**Secretome of LPS-tolerant versus singly LPS-stimulated mouse RAW 264.7 macrophages**

In endotoxin tolerance, macrophages previously exposed to lipopolysaccharide (LPS) respond weakly to a new challenge. Mouse RAW 264.7 macrophages in serum-free medium received either one 100 ng/mL LPS dose or two doses 24 h apart; in both cases the medium was collected 6 h after the last dose. Comparing the two conditioned media contrasts the tolerant response with a first response.

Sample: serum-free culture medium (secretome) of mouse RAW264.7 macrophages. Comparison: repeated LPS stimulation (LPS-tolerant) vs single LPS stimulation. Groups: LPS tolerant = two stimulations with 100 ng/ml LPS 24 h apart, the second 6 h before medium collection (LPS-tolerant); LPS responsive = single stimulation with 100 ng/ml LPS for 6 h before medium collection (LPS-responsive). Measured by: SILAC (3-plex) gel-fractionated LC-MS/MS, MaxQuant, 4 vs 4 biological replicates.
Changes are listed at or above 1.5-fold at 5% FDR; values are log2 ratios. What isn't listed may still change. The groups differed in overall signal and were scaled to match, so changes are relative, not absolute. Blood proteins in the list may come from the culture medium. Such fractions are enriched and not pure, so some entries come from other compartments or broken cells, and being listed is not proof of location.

Of 593 proteins compared, 27 were higher and 44 lower in “LPS tolerant” than in “LPS responsive”.

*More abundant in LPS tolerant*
Mmp9 [P41245]: +3.7, 2/2 agree; Gpnmb [Q99P91]: +3.5, 3/3 agree; Psmd12 [Q9D8W5]: +3.3, 2/2 agree; D1Pas1/Ddx3x/Ddx3y [P16381]: +2.7, 2/2 agree; Marcksl1 [P28667]: +2.7, 4/4 agree; Rps3a [P97351]: +1.8, 2/2 agree; Spp1 [P10923]: +1.8, 4/4 agree; Prdx5 [P99029]: +1.7, 2/2 agree; Psmd11 [Q8BG32]: +1.3, 4/4 agree; Akr1b8 [P45377]: +1.3, 4/4 agree; Cndp2 [Q9D1A2]: +1.3, 4/4 agree; Rpl7a [P12970]: +1.2, 4/4 agree; Eif4a1/Eif4a2 [P60843]: +1.2, 4/4 agree; Snd1 [Q78PY7]: +1.1, 4/4 agree; Rpl6 [P47911]: +1.0, 4/4 agree; Tln1 [P26039]: +0.9, 4/4 agree; Fabp5 [Q05816]: +0.8, 3/3 agree; Rps4x [P62702]: +0.8, 4/4 agree; Rpl4 [Q9D8E6]: +0.8, 4/4 agree; Lgals1 [P16045]: +0.8, 4/4 agree; Clic1 [Q9Z1Q5]: +0.7, 4/4 agree; Pabpc1 [P29341]: +0.6, 4/4 agree; G6pdx [Q00612]: +0.6, 4/4 agree.
Hspa5 [P20029]: +0.6, 4/4 agree.

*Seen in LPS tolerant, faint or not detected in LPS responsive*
Lcn2 [P11672]: 4/4 replicates; Cmpk2 [Q3U5Q7]: 4/4 replicates; Procr [Q64695]: 4/4 replicates.

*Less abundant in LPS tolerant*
Plau [P06869]: -5.4, 2/2 agree; Cst3 [P21460]: -4.0, 3/3 agree; Tnf [P06804]: -4.0, 2/2 agree; H3-3a/H3c2/H3c1/… [P84244]: -3.9, 4/4 agree; Ccl4 [P14097]: -3.8, 4/4 agree; Csf1r [P09581]: -3.4, 4/4 agree; Hist1h2ap/Hist1h2ao/Hist1h2an/… [C0HKE9]: -3.4, 4/4 agree; H4c1 [P62806]: -3.2, 4/4 agree; Lpl [P11152]: -3.2, 4/4 agree.
Cse1l [Q9ERK4]: -3.1, 2/2 agree; Ccl9 [P51670]: -3.0, 4/4 agree; Hist1h2bp/H2bc12/H2bc4/… [Q8CGP2]: -3.0, 4/4 agree; Emilin2 [Q8K482]: -2.8, 4/4 agree; Lgmn [O89017]: -2.5, 2/2 agree; Naglu [O88325]: -2.4, 2/2 agree; Gns [Q8BFR4]: -2.4, 2/2 agree; Tpp1 [O89023]: -2.2, 2/2 agree; Gm2a [Q60648]: -2.0, 4/4 agree.
Rplp2 [P99027]: -2.0, 2/2 agree; P10404 (MLV-related proviral Env polyprotein): -1.9, 4/4 agree; H2-Q8/H2-Q7 [P14430]: -1.9, 4/4 agree; Ppic [P30412]: -1.9, 2/2 agree; Lamc1 [P02468]: -1.8, 2/2 agree; Clstn1 [Q9EPL2]: -1.8, 2/2 agree; Igsf8 [Q8R366]: -1.7, 2/2 agree; Atp6ap2 [Q9CYN9]: -1.7, 4/4 agree; Ctsa [P16675]: -1.6, 4/4 agree.
Lyz2 [P08905]: -1.6, 4/4 agree; H2-L [P01897]: -1.6, 4/4 agree; Atp6ap1 [Q9R1Q9]: -1.6, 4/4 agree; B2m [P01887]: -1.5, 4/4 agree; Mfge8 [P21956]: -1.5, 2/2 agree; H2-T23 [P06339]: -1.4, 4/4 agree; Ctsb [P10605]: -1.3, 4/4 agree; Grn [P28798]: -1.3, 4/4 agree; H2-D1 [P14427]: -1.3, 4/4 agree.
Hexa [P29416]: -1.3, 4/4 agree; Rcc2 [Q8BK67]: -1.3, 4/4 agree; Ctss [O70370]: -1.2, 4/4 agree; Mdh1 [P14152]: -0.8, 4/4 agree; Pcna [P17918]: -0.8, 4/4 agree; Ckb [Q04447]: -0.7, 4/4 agree; Kpnb1 [P70168]: -0.7, 4/4 agree; Isyna1 [Q9JHU9]: -0.6, 4/4 agree.

Tumor necrosis factor and the chemokines CCL4 and CCL9 are much lower in the tolerant medium, as expected for blunted TLR4 responses; urokinase shows the largest drop. MMP-9, GPNMB, osteopontin and several ribosomal and proteasome subunits are higher, and lipocalin-2 is detected only in the tolerant medium. The tolerant cells had a much longer total LPS exposure, so late effects of stimulation are mixed into the comparison.